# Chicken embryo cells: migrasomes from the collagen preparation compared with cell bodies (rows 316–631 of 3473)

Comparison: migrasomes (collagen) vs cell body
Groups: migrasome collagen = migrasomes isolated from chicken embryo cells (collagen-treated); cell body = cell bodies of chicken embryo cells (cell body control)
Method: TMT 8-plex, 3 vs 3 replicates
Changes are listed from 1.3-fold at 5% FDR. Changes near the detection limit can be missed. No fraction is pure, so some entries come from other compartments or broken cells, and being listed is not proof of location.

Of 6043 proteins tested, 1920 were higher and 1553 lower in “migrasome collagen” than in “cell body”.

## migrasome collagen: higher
Gene name	Protein name	Factor
RFTN1	Raftlin	4-fold
MCAM	Uncharacterized protein	4-fold
CHST9	Carbohydrate sulfotransferase	4-fold
LARGE1	Xylosyl- and glucuronyltransferase LARGE1	4-fold
LYVE1	Link domain-containing protein	4-fold
LOC769729	Uncharacterized protein	4-fold
THY1	Thy-1 antigen	4-fold
NCEH1	Uncharacterized protein	4-fold
HS2ST1	Heparan sulfate 2-O-sulfotransferase 1	4-fold
EMC1	ER membrane protein complex subunit 1	3.9-fold
ITGA2B	Integrin_alpha2 domain-containing protein	3.9-fold
STAB1	Uncharacterized protein	3.9-fold
ADCY6	Adenylate cyclase type 5	3.9-fold
SERPINF1	SERPIN domain-containing protein	3.9-fold
ADAM12	Uncharacterized protein	3.9-fold
EMC2	ER membrane protein complex subunit 2	3.9-fold
CACNA2D1	VWFA domain-containing protein	3.9-fold
CPT1A	Carnitine O-palmitoyltransferase	3.9-fold
PHEX	Uncharacterized protein	3.9-fold
LOC107049496	Uncharacterized protein	3.9-fold
KCNN3	CaMBD domain-containing protein	3.9-fold
TFRC	Transferrin receptor protein 1	3.9-fold
FAM213A	Uncharacterized protein	3.9-fold
NPR3	ANF_receptor domain-containing protein	3.9-fold
NID2	Uncharacterized protein	3.9-fold
GGT5	Uncharacterized protein	3.9-fold
PLPP3	acidPPc domain-containing protein	3.9-fold
AGPAT3	PlsC domain-containing protein	3.9-fold
GXYLT2	Uncharacterized protein	3.9-fold
TM9SF3	Transmembrane 9 superfamily member	3.9-fold
RDH16	Uncharacterized protein	3.9-fold
B2M	Beta-2-microglobulin	3.9-fold
PAG1	Uncharacterized protein	3.9-fold
HGSNAT	DUF5009 domain-containing protein	3.9-fold
CDH13	Cadherin-13	3.9-fold
ANPEP	Aminopeptidase Ey	3.9-fold
FAM105A	Family with sequence similarity 105 member A	3.8-fold
CDH11	Cadherin-11	3.8-fold
TMED2	GOLD domain-containing protein	3.8-fold
DGKE	Diacylglycerol kinase	3.8-fold
STT3B	Dolichyl-diphosphooligosaccharide--protein glycotransferase	3.8-fold
GLT8D1	Uncharacterized protein	3.8-fold
SPIA4	SERPIN domain-containing protein	3.8-fold
APOH	Apolipoprotein H	3.8-fold
LOC776594	Uncharacterized protein	3.8-fold
AOC3	Amine oxidase	3.8-fold
LMAN2L	L-type lectin-like domain-containing protein	3.8-fold
ATP1B3	Sodium/potassium-transporting ATPase subunit beta	3.8-fold
GDPD1	Glycerophosphodiester phosphodiesterase domain-containing protein 1	3.8-fold
WIF1	Wnt inhibitory factor 1	3.8-fold
ENTPD1	Uncharacterized protein	3.8-fold
SLC16A1	Monocarboxylate transporter 1	3.8-fold
ENTPD2L	Uncharacterized protein	3.8-fold
GALNT18	Polypeptide N-acetylgalactosaminyltransferase	3.8-fold
PIGS	Uncharacterized protein	3.7-fold
MAN1B1	alpha-1,2-Mannosidase	3.7-fold
PLA2R1	Uncharacterized protein	3.7-fold
ALG5	Dolichyl-phosphate beta-glucosyltransferase	3.7-fold
ENPP3	Uncharacterized protein	3.7-fold
POMT2	Dolichyl-phosphate-mannose--protein mannosyltransferase	3.7-fold
ENTPD2	Ectonucleoside triphosphate diphosphohydrolase 2	3.7-fold
ELMOD2	ELMO domain-containing protein	3.7-fold
PELO	Protein pelota homolog	3.7-fold
A0A3Q2UAZ7	LAM_G_DOMAIN domain-containing protein	3.7-fold
CD248	Uncharacterized protein	3.7-fold
A0A1D5PFE0	Collagen type XXVI alpha 1 chain	3.7-fold
P09987	Histone H1	3.7-fold
APOA1	Apolipoprotein A-I	3.7-fold
GPC4	Uncharacterized protein	3.7-fold
EPHB1	Receptor protein-tyrosine kinase	3.7-fold
FZD1	Frizzled-1	3.7-fold
FOLH1	Uncharacterized protein	3.7-fold
GNB1	WD_REPEATS_REGION domain-containing protein	3.7-fold
LRPAP1	Uncharacterized protein	3.7-fold
A0A1D5PQ29	Myelin protein zero like 1	3.7-fold
METTL24	Methyltranfer_dom domain-containing protein	3.7-fold
ATP6V0D1	V-type proton ATPase subunit	3.7-fold
PTGS1	Cyclooxygenase-1	3.7-fold
ALDH3A2	Aldehyde dehydrogenase	3.7-fold
KDR	Vascular endothelial growth factor receptor 2	3.7-fold
PM5	SpaA domain-containing protein	3.7-fold
RALB	Small monomeric GTPase	3.7-fold
ALG11	GDP-Man:Man(3)GlcNAc(2)-PP-Dol alpha-1,2-mannosyltransferase	3.7-fold
ANK1	Uncharacterized protein	3.6-fold
CASC4	Golgi membrane protein 2	3.6-fold
RHAG	Ammonium_transp domain-containing protein	3.6-fold
NAT8	N-acetyltransferase domain-containing protein	3.6-fold
GALNT1	Polypeptide N-acetylgalactosaminyltransferase	3.6-fold
VTN	SMB domain-containing protein	3.6-fold
PLOD1	Procollagen-lysine,2-oxoglutarate 5-dioxygenase 1	3.6-fold
PM20D1	N-fatty-acyl-amino acid synthase/hydrolase PM20D1	3.6-fold
PIGN	GPI ethanolamine phosphate transferase 1	3.6-fold
NUCB2	Uncharacterized protein	3.6-fold
FBLN1	Fibulin-1	3.6-fold
WLS	Protein wntless homolog	3.6-fold
SPTLC1	Aminotran_1_2 domain-containing protein	3.6-fold
ITGA9	Integrin_alpha2 domain-containing protein	3.6-fold
ATRNL1	Uncharacterized protein	3.6-fold
A0A3Q2U4V7	Carbohydrate sulfotransferase	3.6-fold
PRADC1	PA domain-containing protein	3.6-fold
CPM	Peptidase_M14 domain-containing protein	3.6-fold
ITGAV	Integrin alpha-V	3.6-fold
GC	Gc-globulin	3.6-fold
SLC35A1	Uncharacterized protein	3.6-fold
OLFM3	Olfactomedin-like domain-containing protein	3.6-fold
APCDD1	Protein APCDD1	3.6-fold
PXYLP1	Uncharacterized protein	3.6-fold
UGGT2	Uncharacterized protein	3.6-fold
LOC419409	Uncharacterized protein	3.6-fold
SPARC	Osteonectin	3.6-fold
CD40	B-cell surface antigen CD40	3.6-fold
CLCC1	Chloride channel CLIC-like protein 1	3.6-fold
MAN1C1	alpha-1,2-Mannosidase	3.6-fold
STOM	PHB domain-containing protein	3.6-fold
FBLN2	Uncharacterized protein	3.6-fold
LAMP2	Lysosome-associated membrane glycoprotein 2	3.6-fold
NPC1	SSD domain-containing protein	3.6-fold
VTG2	Phosvitin	3.6-fold
LOC112530283	Uncharacterized protein	3.6-fold
TMEM167B	Protein kish-B	3.6-fold
UPK3A	Uncharacterized protein	3.6-fold
LCLAT1	Lysocardiolipin acyltransferase 1	3.6-fold
MEP1A	Meprin A subunit	3.6-fold
STT3A	Dolichyl-diphosphooligosaccharide--protein glycotransferase	3.6-fold
VPAC2	VPAC2 receptor	3.6-fold
CISD2	ZnF_CDGSH domain-containing protein	3.6-fold
DPY19L3	Uncharacterized protein	3.6-fold
RCN1	Uncharacterized protein	3.6-fold
GNG5	Guanine nucleotide-binding protein subunit gamma	3.5-fold
DSEL	Uncharacterized protein	3.5-fold
LNPEP	Uncharacterized protein	3.5-fold
FGFRL1	Fibroblast growth factor receptor-like 1	3.5-fold
ZDHHC13	Palmitoyltransferase	3.5-fold
PODXL	Podocalyxin	3.5-fold
ENG	ZP domain-containing protein	3.5-fold
PPIC	PPIase cyclophilin-type domain-containing protein	3.5-fold
EPHX1	Epoxide hydrolase	3.5-fold
LIFR	Leptin receptor	3.5-fold
FLOT2	Flotillin	3.5-fold
BG8	Ig-like domain-containing protein	3.5-fold
FAM3D	ILEI domain-containing protein	3.5-fold
CRTAP	Cartilage-associated protein	3.5-fold
ADGRA3	Uncharacterized protein	3.5-fold
TXNDC5	Uncharacterized protein	3.5-fold
ROR2	Receptor tyrosine kinase-like orphan receptor 2	3.5-fold
BCHE	Carboxylic ester hydrolase	3.5-fold
TMX3	Thioredoxin domain-containing protein	3.5-fold
RECK	Reversion-inducing cysteine-rich protein with Kazal motifs	3.5-fold
NCLN	Nicalin	3.5-fold
FN1	Fibronectin	3.5-fold
ABCA8	Uncharacterized protein	3.5-fold
ROR1	Uncharacterized protein	3.5-fold
YRK	Proto-oncogene tyrosine-protein kinase Yrk	3.5-fold
IGSF3	Uncharacterized protein	3.5-fold
CYTL1	Uncharacterized protein	3.5-fold
P4HA1	Procollagen-proline 4-dioxygenase	3.5-fold
GNAO1	Uncharacterized protein	3.5-fold
OVALX	SERPIN domain-containing protein	3.5-fold

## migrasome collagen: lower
Gene name	Protein	Factor
RBM10	Uncharacterized protein	2.9-fold
SRSF2	Serine/arginine-rich splicing factor 2	2.9-fold
SERPINB5	SERPIN domain-containing protein	2.8-fold
GLTSCR2	Ribosome biogenesis protein NOP53	2.8-fold
RERE	Uncharacterized protein	2.8-fold
MFAP1	Microfibrillar-associated protein 1	2.8-fold
VRK2	Protein kinase domain-containing protein	2.8-fold
ZNF706	Zinc finger protein 706	2.8-fold
CWC15	Uncharacterized protein	2.8-fold
CPSF6	Cleavage and polyadenylation specificity factor subunit 6	2.8-fold
TPR	Nucleoprotein TPR	2.8-fold
MATR3	Nuclear protein matrin 3	2.8-fold
LOC101749377	Uncharacterized protein	2.8-fold
RBM12B	Uncharacterized protein	2.8-fold
HNRNPM	Uncharacterized protein	2.8-fold
MB21D2	Mab-21 domain-containing protein	2.8-fold
SAFB	Uncharacterized protein	2.8-fold
SP3	Transcription factor Sp3	2.8-fold
BUD13	BUD13 homolog	2.8-fold
CA2	Carbonic anhydrase 2	2.8-fold
LMCD1	Uncharacterized protein	2.8-fold
F1P4X5	DBC1 domain-containing protein	2.8-fold
HMOX1	Heme oxygenase (biliverdin-producing)	2.8-fold
PPL	SH3_10 domain-containing protein	2.8-fold
SCAF4	Uncharacterized protein	2.8-fold
HNRNPA2B1	Uncharacterized protein	2.8-fold
SCEL	LIM zinc-binding domain-containing protein	2.7-fold
GOLGA2	GOLGA2L5 domain-containing protein	2.7-fold
TXNRD1	Thioredoxin-disulfide reductase	2.7-fold
ZNF326	DBIRD complex subunit ZNF326	2.7-fold
SFN	14_3_3 domain-containing protein	2.7-fold
FDPS	Farnesyl pyrophosphate synthase	2.7-fold
A0A1D5PVE4	Helicase_PWI domain-containing protein	2.7-fold
A0A3Q2U2F9	Uncharacterized protein	2.7-fold
PCYT1A	Phosphate cytidylyltransferase 1, choline, alpha	2.7-fold
RASAL3	Uncharacterized protein	2.7-fold
SPG20	MIT domain-containing protein	2.7-fold
SPOUT1	Uncharacterized protein	2.7-fold
KHDRBS1	KH domain-containing, RNA-binding, signal transduction-associated protein 1	2.7-fold
RBBP6	Uncharacterized protein	2.7-fold
NCBP2	Nuclear cap-binding protein subunit 2	2.7-fold
WAPL	WAPL domain-containing protein	2.7-fold
GOLGA5	Golgin subfamily A member 5	2.7-fold
SNW1	SKIP_SNW domain-containing protein	2.7-fold
PNISR	Uncharacterized protein	2.7-fold
HNRNPU	Uncharacterized protein	2.7-fold
SH3YL1	SH3 domain-containing YSC84-like protein 1	2.7-fold
RBM14	Uncharacterized protein	2.7-fold
ERH	Enhancer of rudimentary homolog	2.7-fold
C19orf43	Uncharacterized protein	2.7-fold
CDC5L	Uncharacterized protein	2.7-fold
FOXK2	Uncharacterized protein	2.7-fold
A0A1L1RKM6	TPR_REGION domain-containing protein	2.7-fold
A0A1D5PB17	Leucine rich repeat containing 58	2.6-fold
SF3A3	Matrin-type domain-containing protein	2.6-fold
HNRNPR	Uncharacterized protein	2.6-fold
GPAT3	Glycerol-3-phosphate acyltransferase 3	2.6-fold
SQSTM1	Uncharacterized protein	2.6-fold
RBM26	Uncharacterized protein	2.6-fold
SMARCC1	Uncharacterized protein	2.6-fold
MYEF2	Uncharacterized protein	2.6-fold
THOC5	THO complex subunit 5 homolog	2.6-fold
FAM107B	Uncharacterized protein	2.6-fold
PHF5A	Uncharacterized protein	2.6-fold
MORC1	CW-type domain-containing protein	2.6-fold
FAM76A	Protein FAM76A	2.6-fold
YIPF4	Protein YIPF4	2.6-fold
CBX1	Chromobox protein (CHCB1)	2.6-fold
CTBPL	Uncharacterized protein	2.6-fold
HK2	Hexokinase	2.6-fold
SNRPB	Small nuclear ribonucleoprotein-associated protein B'	2.6-fold
ACYP1	Acylphosphatase-1	2.6-fold
cmi9	Microphthalmia-associated transcription factor	2.6-fold
ADH1C	PKS_ER domain-containing protein	2.6-fold
CNBP	Cellular nucleic acid-binding protein	2.6-fold
RBM6	G-patch domain-containing protein	2.6-fold
PLRG1	WD_REPEATS_REGION domain-containing protein	2.6-fold
SUMO1	Small ubiquitin-related modifier 1	2.6-fold
HNRNPDL	Heterogeneous nuclear ribonucleoprotein D-like	2.6-fold
DDX23	RNA helicase	2.6-fold
EVPL	SH3 domain-containing protein	2.6-fold
SULT1C	Sulfotransferase	2.6-fold
EDF1	Endothelial differentiation-related factor 1 homolog	2.6-fold
FAH	Fumarylacetoacetase	2.6-fold
LOC100859276	RNA binding motif protein 4	2.6-fold
THOC3	WD_REPEATS_REGION domain-containing protein	2.6-fold
IDI2	Isopentenyl-diphosphate Delta-isomerase	2.5-fold
SRSF11	RRM domain-containing protein	2.5-fold
RBMXL3	Uncharacterized protein	2.5-fold
SIN3A	HDAC_interact domain-containing protein	2.5-fold
NFYB	CAAT box DNA-binding protein subunit B	2.5-fold
KHSRP	Far upstream element-binding protein 2	2.5-fold
NUP98	Nuclear pore complex protein Nup96	2.5-fold
CSTF2	RRM domain-containing protein	2.5-fold
TBL1XR1	Uncharacterized protein	2.5-fold
FKBP51	Peptidylprolyl isomerase	2.5-fold
ATXN1	AXH domain-containing protein	2.5-fold
RRS1	Ribosome biogenesis regulatory protein	2.5-fold
SSFA2	KRAP_IP3R_bind domain-containing protein	2.5-fold
PBRM1	Protein polybromo-1	2.5-fold
JUND	Transcription factor JunD	2.5-fold
TALDO1	Transaldolase	2.5-fold
FAM83G	FAM83 domain-containing protein	2.5-fold
SPEN	Uncharacterized protein	2.5-fold
EZR	Ezrin	2.5-fold
SNRPD3	Small nuclear ribonucleoprotein Sm D3	2.5-fold
TOMM34	Uncharacterized protein	2.5-fold
R4GLF5	SAP30 like	2.5-fold
PARP3	Protein mono-ADP-ribosyltransferase PARP3	2.5-fold
A0A3Q2UEX9	Uncharacterized protein	2.5-fold
SRSF1	Serine/arginine-rich splicing factor 1	2.5-fold
HOOK1	Protein Hook homolog 1	2.5-fold
ZNF644	Zinc finger protein 644	2.5-fold
FAM207A	Uncharacterized protein	2.5-fold
HNRNPAB	Uncharacterized protein	2.5-fold
PIN4	Peptidyl-prolyl cis-trans isomerase	2.5-fold
TEAD3	Transcriptional enhancer factor TEF-5	2.5-fold
HNRNPH3	Uncharacterized protein	2.5-fold
Zfp36l1	Zinc finger protein 36 C3H1 type-like 1 protein	2.5-fold
ITIH3	Uncharacterized protein	2.5-fold
RAB25	Uncharacterized protein	2.4-fold
PSPC1	Paraspeckle component 1	2.4-fold
TJP3	Uncharacterized protein	2.4-fold
BSDC1	BSD domain-containing protein 1	2.4-fold
GATAD2A	GATA-type domain-containing protein	2.4-fold
A0A1D5NV31	RRM domain-containing protein	2.4-fold
AATF	Protein AATF	2.4-fold
MTHFS	5-formyltetrahydrofolate cyclo-ligase	2.4-fold
LOC776067	Uncharacterized protein	2.4-fold
DDX21	RNA helicase	2.4-fold
CTBP1	Uncharacterized protein	2.4-fold
cldn3	Claudin	2.4-fold
ZNF185L	LIM zinc-binding domain-containing protein	2.4-fold
C8orf59	Ribosomal biogenesis factor	2.4-fold
LENG8	PCI domain-containing protein	2.4-fold
SYF2	Uncharacterized protein	2.4-fold
DDX46	RNA helicase	2.4-fold
RAB3IP	Sec2p domain-containing protein	2.4-fold
A0A3Q3A8Z6	Uncharacterized protein	2.4-fold
XRN2	5'-3' exoribonuclease 2	2.4-fold
C5H14ORF169	Bifunctional lysine-specific demethylase and histidyl-hydroxylase	2.4-fold
HNRNPD	Uncharacterized protein	2.4-fold
ESRP2	Epithelial splicing regulatory protein 2	2.4-fold
MBNL2	Muscleblind-like 2 isoform 3	2.4-fold
TRA2B	Transformer-2 beta	2.4-fold
ADSS2	Adenylosuccinate synthetase isozyme 2	2.4-fold
KRT80	IF rod domain-containing protein	2.4-fold
LOC107050955	SH3 domain-containing protein	2.4-fold
DDX27	RNA helicase	2.4-fold
SMAP	Small acidic protein	2.4-fold
BAAT	Uncharacterized protein	2.4-fold
WDR12	Ribosome biogenesis protein WDR12	2.4-fold
TRIP11	GRIP domain-containing protein	2.4-fold
SRRM1	Serine/arginine repetitive matrix protein 1	2.3-fold
SRSF7	Uncharacterized protein	2.3-fold
CACTIN	Cactin	2.3-fold
SNRPE	Small nuclear ribonucleoprotein E	2.3-fold
WBP11	Uncharacterized protein	2.3-fold